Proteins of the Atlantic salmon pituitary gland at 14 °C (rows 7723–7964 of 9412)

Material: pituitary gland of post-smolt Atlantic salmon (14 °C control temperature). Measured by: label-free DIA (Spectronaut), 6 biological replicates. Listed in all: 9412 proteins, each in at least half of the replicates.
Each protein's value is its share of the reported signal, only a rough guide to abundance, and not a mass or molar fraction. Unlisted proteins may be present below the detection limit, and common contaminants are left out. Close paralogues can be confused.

tmf1 (TATA element modulatory factor isoform X1): 5.3 ppm, found in 5 of 6; clpb (Caseinolytic peptidase B protein homolog): 5.2 ppm; nars2 (asparagine--tRNA ligase): 5.2 ppm; mta (Metallothionein A): 5.2 ppm, found in 5 of 6; LOC106606344 (Protein NLRC3-like isoform X1): 5.2 ppm, found in 5 of 6; RT28 (28S ribosomal protein S28, mitochondrial): 5.2 ppm; LOC106581311 (Long-chain-fatty-acid--CoA ligase 3-like isoform X1): 5.2 ppm, found in 5 of 6; LOC106580829 (Zinc finger FYVE domain-containing protein 1-like): 5.2 ppm, found in 5 of 6; npnt (Nephronectin): 5.2 ppm; LOC106561110 (Heat shock factor-binding protein 1-like): 5.2 ppm; LOC106571612 (Glutaredoxin-related protein 5, mitochondrial-like): 5.2 ppm, found in 5 of 6; RRAGA (Ras-related GTP-binding protein): 5.2 ppm; LOC106574144 (Mitofusin-1-like): 5.2 ppm, found in 5 of 6; LOC106613631 (Ras-related protein Rab-3): 5.2 ppm; LOC106613871 (Glypican-1-like): 5.2 ppm; nat10 (RNA cytidine acetyltransferase): 5.2 ppm, found in 5 of 6; LOC106567583 (Cullin-5-like isoform X1): 5.2 ppm, found in 5 of 6; LOC106575705 (Probable 8-oxo-dGTP diphosphatase NUDT15): 5.2 ppm, found in 5 of 6; LOC106602987 (Neurexin-2-like isoform X1): 5.2 ppm, found in 3 of 6; atg16l1 (Autophagy-related protein 16-1 isoform X1): 5.2 ppm; mkk6b (MAPK kinase 6b): 5.2 ppm, found in 5 of 6; guk1 (guanylate kinase): 5.2 ppm; LOC106578309 (histone acetyltransferase): 5.2 ppm; LOC106580977 (Neurobeachin-like isoform X1): 5.2 ppm, found in 5 of 6; LOC106567143 (von Willebrand factor A domain-containing protein 5B1-like): 5.2 ppm; LOC106564933 (Protein phosphatase 1 regulatory subunit): 5.2 ppm; LOC106583843 (Histone deacetylase 11-like): 5.2 ppm, found in 4 of 6; dhx29 (ATP-dependent RNA helicase DHX29): 5.2 ppm, found in 4 of 6; vti1b (Vesicle transport through interaction with t-SNAREs homolog 1B): 5.2 ppm, found in 5 of 6.
LOC106565784 (Protein NDRG3-like isoform X1): 5.2 ppm, found in 5 of 6; LOC106599730 (Sister chromatid cohesion protein PDS5 homolog A-like): 5.2 ppm, found in 5 of 6; abraxas1 (BRCA1-A complex subunit Abraxas 1): 5.2 ppm; LOC106571592 (WD repeat-containing protein 20-like): 5.2 ppm; LOC106581903 (Homeobox protein PKNOX1-like isoform X1): 5.2 ppm; LOC106576329 (Liprin-alpha-2-like isoform X1): 5.2 ppm, found in 5 of 6; LOC106611539 (LIM and calponin homology domains-containing protein 1-like isoform X1): 5.2 ppm; S7A6O (Probable RNA polymerase II nuclear localization protein SLC7A6OS): 5.2 ppm; LOC106563781 (Protein furry homolog): 5.2 ppm, found in 5 of 6; LOC106564835 (ERO1-like protein beta isoform X1): 5.2 ppm; gtpbp10 (GTP-binding protein 10): 5.2 ppm, found in 5 of 6; LOC106576260 (Transcription factor ETV6-like isoform X1): 5.2 ppm; rnf41 (E3 ubiquitin-protein ligase NRDP1): 5.2 ppm; PRVB2 (Parvalbumin beta 2): 5.2 ppm, found in 5 of 6; LOC106565398 (TBC1 domain family member 20-like): 5.2 ppm, found in 5 of 6; cog2 (Conserved oligomeric Golgi complex subunit 2): 5.1 ppm; LOC106561749 (Homer protein homolog 2-like): 5.1 ppm; LOC106561094 (creatine kinase): 5.1 ppm; LOC106571599 (Protein FAM49A isoform X1): 5.1 ppm; LOC106589159 (CUB and sushi domain-containing protein 2-like): 5.1 ppm, found in 3 of 6; LOC106584496 (Fibulin-1): 5.1 ppm, found in 5 of 6; LOC106586590 (Regulating synaptic membrane exocytosis protein 1-like isoform X1): 5.1 ppm, found in 4 of 6; LOC106609750 (TOM1-like protein 2 isoform X1): 5.1 ppm, found in 5 of 6; LOC106612728 (Transmembrane protease serine 13-like): 5.1 ppm, found in 5 of 6; LOC106612868 (Protocadherin-16-like): 5.1 ppm; LOC106608716 (Latrophilin-3-like): 5.1 ppm; LOC106606986 (Phosphoribosyl pyrophosphate synthase-associated protein 1 isoform X1): 5.1 ppm, found in 5 of 6; LOC106594361 (Laminin subunit alpha-5-like): 5.1 ppm; LOC106606791 (Zinc finger SWIM domain-containing protein 8-like isoform X1): 5.1 ppm.
LOC106603099 (receptor protein-tyrosine kinase): 5.1 ppm; LOC106612083 (Integrator complex subunit 5-like): 5.1 ppm; LOC106588658 (Nuclear inhibitor of protein phosphatase 1-like): 5.1 ppm; gp177 (Integral membrane protein GPR177 isoform X1): 5.1 ppm, found in 5 of 6; LOC106593314 (Testican-2-like): 5.1 ppm, found in 5 of 6; LOC106567856 (Transcription initiation factor TFIID subunit): 5.1 ppm; LOC106601611 (LIM domain-containing protein 2-like isoform X1): 5.1 ppm; LOC106601178 (NF-kappa-B inhibitor alpha-like): 5.1 ppm; LOC106564745 (Probable G-protein coupled receptor 179 isoform X1): 5.1 ppm, found in 5 of 6; LOC106588410 (Uncharacterized protein): 5.1 ppm; LOC106600149 (Phosphatidylinositol 4-phosphate 5-kinase type-1 gamma-like isoform X1): 5.1 ppm, found in 5 of 6; LOC106569475 (Abhydrolase domain-containing protein 4-like isoform X1): 5.1 ppm; wdr81 (WD repeat-containing protein 81): 5.1 ppm; LOC106560365 (Desmoplakin-like isoform X1): 5.1 ppm, found in 5 of 6; LOC106584179 (Protein SZT2-like isoform X1): 5.1 ppm, found in 5 of 6; LOC106575427 (Receptor expression-enhancing protein): 5.1 ppm, found in 5 of 6; LOC106576205 (Filamin-C-like): 5.1 ppm, found in 5 of 6; LOC106602362 (Serine/threonine-protein kinase DCLK2-like): 5.1 ppm; nr2f2 (COUP transcription factor 2 isoform X1): 5.1 ppm; LOC106573703 (Nuclear receptor coactivator 5-like isoform X1): 5.1 ppm; LOC106571331 (Mitogen-activated protein kinase kinase kinase 7): 5.1 ppm; LOC106580858 (WD repeat-containing protein 20-like isoform X1): 5.1 ppm, found in 5 of 6; LOC106577597 (tRNA methyltransferase 10 homolog A): 5.1 ppm, found in 5 of 6; LOC106605038 (Ubiquinone biosynthesis O-methyltransferase, mitochondrial): 5.1 ppm; LOC106581186 (Dual specificity protein phosphatase 14-like): 5.1 ppm, found in 5 of 6; LOC106588804 (SWI/SNF complex subunit SMARCC1-like): 5.1 ppm; LOC106569223 (Catenin delta-2-like isoform X1): 5.1 ppm, found in 5 of 6; cabin1 (Calcineurin-binding protein cabin-1 isoform X1): 5.1 ppm, found in 5 of 6; LOC106613950 (Importin-13): 5.1 ppm.
LOC106563530 (Anoctamin): 5.1 ppm; LOC106566460 (Ubiquitin carboxyl-terminal hydrolase 19-like isoform X1): 5 ppm, found in 5 of 6; LOC106605295 (SE-cephalotoxin-like isoform X1): 5 ppm, found in 5 of 6; LOC106599330 (PAX-interacting protein 1-like isoform X1): 5 ppm, found in 5 of 6; LOC106563269 (E3 ubiquitin-protein ligase TRIM32-like): 5 ppm, found in 5 of 6; arhgap5 (Rho GTPase-activating protein 5): 5 ppm, found in 5 of 6; LOC106606311 (Charged multivesicular body protein 6-like isoform X1): 5 ppm; ACD10 (Acyl-CoA dehydrogenase family member 10): 5 ppm; acss3 (propionate--CoA ligase): 5 ppm; marh5 (E3 ubiquitin-protein ligase MARCH5 isoform X1): 5 ppm, found in 5 of 6; LOC106576174 (Coiled-coil domain-containing protein 136-like isoform X1): 5 ppm, found in 5 of 6; ndufaf1 (Complex I intermediate-associated protein 30, mitochondrial): 5 ppm, found in 4 of 6; LOC106592595 (OCIA domain-containing protein 1): 5 ppm; LOC106594784 (Structural maintenance of chromosomes protein 2-like): 5 ppm; LOC106563416 (Suppressor of tumorigenicity 14 protein-like): 5 ppm, found in 5 of 6; LOC106569851 (A-kinase anchor protein 9-like isoform X1): 5 ppm; LOC106576815 (Rab11 family-interacting protein 2-like): 5 ppm, found in 5 of 6; LOC106562647 (Alpha/beta hydrolase domain-containing protein 17C): 5 ppm, found in 5 of 6; LOC106569368 (Uncharacterized protein LOC106569368 isoform X1): 5 ppm; dmtn (Dematin isoform X1): 5 ppm; LOC106605409 (DnaJ homolog subfamily C member 27 isoform X1): 5 ppm, found in 5 of 6; ITB2 (Integrin beta): 5 ppm; raver2 (Ribonucleoprotein PTB-binding 2 isoform X1): 5 ppm, found in 5 of 6; LOC106608197 (Bifunctional lysine-specific demethylase and histidyl-hydroxylase): 5 ppm, found in 5 of 6; LOC106580051 (Phosphodiesterase): 5 ppm; bbs5 (Bardet-Biedl syndrome 5 protein homolog): 5 ppm, found in 5 of 6; FBW1B (F-box/WD repeat-containing protein 11): 5 ppm; LOC106603288 (Neurofibromin-like isoform X1): 5 ppm, found in 5 of 6; LOC106566693 (Guanine nucleotide-binding protein G(S) subunit alpha-like): 5 ppm, found in 5 of 6.
ptprz1 (protein-tyrosine-phosphatase): 5 ppm, found in 5 of 6; LOC106577853 (Rho guanine nucleotide exchange factor 11-like isoform X1): 5 ppm; LOC106585087 (Ankyrin repeat and LEM domain-containing protein 2-like): 5 ppm, found in 4 of 6; LOC100380704 (Lymphocyte antigen 75): 5 ppm; LOC106582635 (DNA repair protein XRCC1-like): 5 ppm; LOC106603285 (non-specific serine/threonine protein kinase): 5 ppm, found in 5 of 6; LOC106605819 (Recoverin-like): 5 ppm, found in 5 of 6; BAX (Apoptosis regulator BAX): 5 ppm; LOC106603829 (Long-chain-fatty-acid--CoA ligase): 5 ppm, found in 5 of 6; LOC106571256 (Kinase D-interacting substrate of 220 kDa-like isoform X1): 5 ppm, found in 5 of 6; LOC106601829 (Brain-specific angiogenesis inhibitor 1-associated protein 2-like protein 1): 5 ppm, found in 5 of 6; RM02 (39S ribosomal protein L2, mitochondrial): 4.9 ppm, found in 5 of 6; mettl1 (tRNA (guanine-N(7)-)-methyltransferase): 4.9 ppm, found in 5 of 6; ston2 (Stonin-2 isoform X1): 4.9 ppm; PHS1 (Very-long-chain (3R)-3-hydroxyacyl-CoA dehydratase): 4.9 ppm, found in 5 of 6; LOC106573659 (Paraoxonase): 4.9 ppm, found in 5 of 6; LOC106588463 (NADH dehydrogenase [ubiquinone] iron-sulfur protein 5): 4.9 ppm; LOC106561602 (BLOC-1-related complex subunit 5): 4.9 ppm, found in 5 of 6; LOC106604910 (Stress-activated protein kinase JNK): 4.9 ppm; LOC106589364 (Glutamate receptor): 4.9 ppm, found in 5 of 6; LOC106580944 (Intraflagellar transport protein 80 homolog isoform X1): 4.9 ppm, found in 5 of 6; LOC106561677 (Calcium/calmodulin-dependent protein kinase type 1D-like): 4.9 ppm, found in 5 of 6; LOC106612847 (Carboxypeptidase D-like): 4.9 ppm, found in 5 of 6; trmt61b (tRNA (adenine(58)-N(1))-methyltransferase): 4.9 ppm, found in 5 of 6; LOC106578614 (DnaJ homolog subfamily B member 6-like isoform X1): 4.9 ppm; LOC106572227 (Protein-L-isoaspartate O-methyltransferase domain-containing protein 2-like): 4.9 ppm, found in 5 of 6; NDF1 (Neurogenic differentiation factor): 4.9 ppm, found in 5 of 6; LOC106574783 (Leucine-rich repeat flightless-interacting protein 2-like isoform X1): 4.9 ppm; LOC106575604 (protein-serine/threonine phosphatase): 4.9 ppm.
LOC106570873 (Sonic hedgehog protein-like): 4.9 ppm; LOC106571166 (Absent in melanoma 1 protein-like isoform X1): 4.9 ppm, found in 5 of 6; LOC106601009 (Disintegrin and metalloproteinase domain-containing protein 11-like isoform X1): 4.9 ppm, found in 5 of 6; dlgap4 (Disks large-associated protein 4 isoform X1): 4.9 ppm; LOC106606529 (Far upstream element-binding protein 2-like isoform X3): 4.9 ppm, found in 5 of 6; LOC106611780 (ETS-related transcription factor Elf-2-like isoform X1): 4.9 ppm; ADK (Adenosine kinase): 4.9 ppm; LOC106569134 (Voltage-dependent R-type calcium channel subunit alpha-1E-like isoform X1): 4.9 ppm, found in 3 of 6; LICH (Lipase): 4.9 ppm; LOC106584350 (Glypican-5-like isoform X1): 4.9 ppm, found in 5 of 6; cmpk2 (UMP-CMP kinase 2, mitochondrial): 4.9 ppm; LOC106567878 (Misshapen-like kinase 1 isoform X1): 4.9 ppm, found in 5 of 6; LOC106580873 (Huntingtin-interacting protein 1-like isoform X1): 4.9 ppm; LOC106566907 (Disks large-associated protein 4-like isoform X1): 4.9 ppm; LOC100380698 (Cell division cycle protein 23 homolog isoform X1): 4.9 ppm; LOC106605019 (Cysteine sulfinic acid decarboxylase-like): 4.9 ppm; ERG19 (Diphosphomevalonate decarboxylase): 4.9 ppm, found in 5 of 6; LOC106565902 (DNA helicase): 4.9 ppm, found in 5 of 6; CA052 (C1orf52 homolog): 4.8 ppm, found in 5 of 6; srd5a1 (3-oxo-5alpha-steroid 4-dehydrogenase (NADP(+))): 4.8 ppm, found in 5 of 6; LOC106578162 (ATP-binding cassette sub-family G member 2-like): 4.8 ppm; LOC106612492 (Tetratricopeptide repeat protein 9B-like): 4.8 ppm, found in 5 of 6; LOC106585259 (Ankyrin-1-like isoform X2): 4.8 ppm; LOC106567266 (Probable carboxypeptidase PM20D1.2): 4.8 ppm, found in 5 of 6; LOC106601280 (Cdc42-interacting protein 4 homolog isoform X1): 4.8 ppm, found in 5 of 6; LOC106571427 (PH and SEC7 domain-containing protein 3-like isoform X1): 4.8 ppm, found in 5 of 6; LOC106562348 (Serine/threonine-protein kinase ULK3): 4.8 ppm; LOC106612637 (non-specific serine/threonine protein kinase): 4.8 ppm, found in 5 of 6; LOC106588626 (Phosphatase and actin regulator 4): 4.8 ppm, found in 5 of 6.
ATP23 (Mitochondrial inner membrane protease ATP23): 4.8 ppm; LOC106578837 (CB1 cannabinoid receptor-interacting protein 1): 4.8 ppm, found in 4 of 6; LOC106578914 (Protein quaking-A-like isoform X1): 4.8 ppm; LOC106591813 (Synaptojanin-2-binding protein-like): 4.8 ppm, found in 5 of 6; LOC106584569 (Acyl-coenzyme A thioesterase 3-like isoform X1): 4.8 ppm, found in 4 of 6; LOC106580083 (Protein prune homolog 2): 4.8 ppm, found in 5 of 6; hlcs (Biotin--protein ligase isoform X1): 4.8 ppm, found in 5 of 6; YH09 (YHR209W): 4.8 ppm, found in 5 of 6; LOC106607983 (polyribonucleotide nucleotidyltransferase): 4.8 ppm, found in 5 of 6; LOC106562387 (Ubiquitin carboxyl-terminal hydrolase CYLD): 4.8 ppm, found in 5 of 6; LOC106606306 (Nuclear distribution protein nudE-like 1-B): 4.8 ppm, found in 5 of 6; hnmt (Histamine N-methyltransferase isoform X1): 4.8 ppm; LOC106593939 (Formin-like protein 2): 4.8 ppm, found in 5 of 6; LOC106580040 (Lysosome membrane protein 2-like isoform X1): 4.8 ppm, found in 5 of 6; LOC106606301 (Protein HID1-like): 4.8 ppm, found in 5 of 6; LOC106577932 (Cerebellin-1-like): 4.8 ppm, found in 5 of 6; MLKL (Mixed lineage kinase domain-like protein): 4.8 ppm; LOC106593005 (SHC-transforming protein 1-like): 4.8 ppm; LOC106583524 (Metabotropic glutamate receptor 2-like): 4.8 ppm, found in 3 of 6; LOC106562700 (Coronin): 4.8 ppm, found in 5 of 6; LOC106601252 (Histone deacetylase): 4.8 ppm; LOC106613719 (Phosphatidylinositol 4-phosphate 5-kinase type-1 gamma-like isoform X1): 4.8 ppm; LOC106611156 (Protein FAM98B-like): 4.8 ppm; LOC106578509 (Glycogen debranching enzyme): 4.8 ppm, found in 5 of 6; LOC106591340 (Alpha- and gamma-adaptin-binding protein p34-like): 4.8 ppm; LOC106603631 (Myb-binding protein 1A-like protein): 4.8 ppm, found in 5 of 6; VISL1 (Visinin-like protein 1): 4.8 ppm, found in 5 of 6; LOC106584635 (UPF0676 protein C1494.01-like): 4.7 ppm; herc4 (Probable E3 ubiquitin-protein ligase HERC4 isoform X1): 4.7 ppm.
ppp4r4 (Serine/threonine-protein phosphatase 4 regulatory subunit 4 isoform X1): 4.7 ppm; LOC106612708 (Spectrin beta chain, non-erythrocytic 4-like isoform X1): 4.7 ppm, found in 5 of 6; LOC106560852 (Copine-2-like): 4.7 ppm; LOC106603123 (Signal-induced proliferation-associated protein 1-like isoform X1): 4.7 ppm; LOC106581110 (Vasodilator-stimulated phosphoprotein-like): 4.7 ppm; LOC106588117 (WD repeat-containing protein 59-like isoform X1): 4.7 ppm, found in 5 of 6; LOC106608035 (Protein EFR3 homolog B isoform X1): 4.7 ppm; LOC106568115 (Betaine--homocysteine S-methyltransferase 1-like): 4.7 ppm; znf326 (DBIRD complex subunit ZNF326): 4.7 ppm; LOC106583551 (Eukaryotic translation initiation factor 4E transporter-like isoform X1): 4.7 ppm; paip1 (Polyadenylate-binding protein-interacting protein 1): 4.7 ppm; LOC106585982 (Iron-sulfur cluster assembly 1 homolog, mitochondrial-like): 4.7 ppm, found in 5 of 6; adgrl1 (Latrophilin-1): 4.7 ppm, found in 5 of 6; LOC106585471 (Anaphase-promoting complex subunit 7-like): 4.7 ppm; pkp4 (Plakophilin-4 isoform X7): 4.7 ppm, found in 5 of 6; LOC106562477 (Unconventional myosin-Va-like isoform X1): 4.7 ppm, found in 5 of 6; LOC106581345 (Protocadherin Fat 3-like): 4.7 ppm; LOC106582711 (Neuron navigator 1-like isoform X1): 4.7 ppm; LOC106561691 (Coiled-coil domain-containing protein 136-like isoform X1): 4.7 ppm, found in 5 of 6; RT18B (28S ribosomal protein S18b, mitochondrial): 4.7 ppm; ncs1 (Neuronal calcium sensor 1 isoform X1): 4.7 ppm, found in 4 of 6; LOC106588417 ([tau protein] kinase): 4.7 ppm; LOC106566755 (Synapsin-2-like): 4.7 ppm; LOC106570032 (Palmitoyl-protein thioesterase 1-like): 4.7 ppm, found in 5 of 6; fam210a (Protein FAM210A): 4.7 ppm; LOC106607775 (Gap junction protein): 4.7 ppm, found in 5 of 6; lactb2 (Endoribonuclease LACTB2): 4.7 ppm; LOC106592334 (Lipoma-preferred partner homolog): 4.7 ppm; LOC106589645 (Rho GTPase-activating protein 12-like isoform X1): 4.7 ppm.
LOC106587257 (Paraplegin-like isoform X1): 4.7 ppm, found in 5 of 6; LOC106583195 (Glutamate receptor): 4.7 ppm, found in 3 of 6; LOC106579226 (Matrilin-2-like isoform X1): 4.7 ppm, found in 5 of 6; LOC106568818 (Noelin-like isoform X1): 4.7 ppm, found in 5 of 6; kctd14 (BTB/POZ domain-containing protein KCTD14 isoform X1): 4.7 ppm; PEDF (Pigment epithelium-derived factor): 4.7 ppm; gnl3l (Guanine nucleotide-binding protein-like 3-like protein): 4.7 ppm, found in 5 of 6; LOC106580076 (Calphotin-like isoform X1): 4.6 ppm, found in 5 of 6; LOC106592356 (Metabotropic glutamate receptor 5-like): 4.6 ppm, found in 5 of 6; LOC106611200 (Serine/threonine-protein kinase): 4.6 ppm.